Txlng (Taxilin gamma) in Rattus norvegicus [A0A0G2QC39]

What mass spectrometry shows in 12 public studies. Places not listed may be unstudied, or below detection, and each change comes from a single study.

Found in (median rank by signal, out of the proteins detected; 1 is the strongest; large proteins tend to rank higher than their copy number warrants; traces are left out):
- heart primordium: no. 1900 of 7200 (1 study)
- PC12 cells: no. 1600 of 3900 (1 study)
- INS-1 cells: no. 2400 of 5000 (1 study)
- neurointermediate lobe of pituitary: no. 3400 of 7400 (2 studies, 3200 to 3600)
- R28 cells: no. 2700 of 4200 (1 study)
- primitive heart tube: no. 3700 of 7100 (1 study)
- liver: no. 3500 of 5900 (2 studies, 3100 to 3900)
- INS-1E cells: no. 5800 of 10000 (1 study)

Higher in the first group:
- rat INS-1E insulinoma cells | thapsigargin 200 nM (24 h) vs untreated | 2.3x (n=2)

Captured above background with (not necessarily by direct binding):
- RFP-Trap pull-downs from neonatal rat ventricular myocytes | PDE2A2-mCherry pull-down vs mCherry alone | quantified only in PDE2A2 bait (n=3)

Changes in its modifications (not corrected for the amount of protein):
- S72 phosphorylation (A0A0G2QC39): differentiated rat L6 myotubes | aripiprazole vs untreated | 1.9x lower (n=4)
- S72 phosphorylation (A0A0G2QC39): differentiated rat L6 myotubes | thapsigargin vs untreated | 1.6x higher (n=4)